**Metabolites in culture medium of mouse Pfa1 fibroblasts 48 hours after tamoxifen-induced GPX4 deletion versus untreated cultures**

Pfa1 mouse embryonic fibroblasts carry a floxed Gpx4 gene and a tamoxifen-activatable Cre, so tamoxifen deletes GPX4 and triggers ferroptosis, a lytic death in which the plasma membrane ruptures. Cleared culture supernatants were collected 48 hours after tamoxifen and compared with supernatants of untreated cultures. The aim was to find metabolites released from, or no longer handled by, ferroptotic cells.

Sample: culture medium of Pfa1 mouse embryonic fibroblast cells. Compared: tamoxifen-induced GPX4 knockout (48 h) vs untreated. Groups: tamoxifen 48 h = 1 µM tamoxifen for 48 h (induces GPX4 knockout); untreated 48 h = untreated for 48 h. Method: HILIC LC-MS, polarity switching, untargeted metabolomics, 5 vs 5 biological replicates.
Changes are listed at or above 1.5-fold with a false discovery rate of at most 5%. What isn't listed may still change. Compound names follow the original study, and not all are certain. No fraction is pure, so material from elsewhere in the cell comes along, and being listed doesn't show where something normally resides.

Of 124 compounds compared, 2 were higher and 2 lower in “tamoxifen 48 h” than in “untreated 48 h”.

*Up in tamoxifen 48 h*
{"name": "CDP-choline", "factor": "4.1x", "replicates_agreeing": "5/5"}
{"name": "Erythritol", "factor": "2.3x", "replicates_agreeing": "5/5"}

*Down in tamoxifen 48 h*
{"compound": "Glutathione", "factor": "5.1x", "replicates_agreeing": "5/5"}
{"compound": "N-Acetylneuraminic acid", "factor": "4x", "replicates_agreeing": "5/5"}

CDP-choline, a normally intracellular precursor of phosphatidylcholine, is higher in medium from the dying cultures, consistent with leakage through ruptured membranes. Glutathione and N-acetylneuraminic acid are lower. Medium from earlier untreated cultures partly resembles the ferroptotic medium, so some differences reflect how much the medium has been conditioned by living cells.